== LOC106598932, Gelsolin-like, Salmo salar ==

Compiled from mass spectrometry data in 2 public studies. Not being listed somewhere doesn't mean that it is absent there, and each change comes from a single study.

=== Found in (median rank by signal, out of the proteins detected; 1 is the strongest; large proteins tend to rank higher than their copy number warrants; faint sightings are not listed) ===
* skin mucus: rank 19 of 860 (1 study)
* pituitary gland: rank 3600 of 9400 (1 study)
* medulla oblongata: rank 6000 of 9100 (1 study)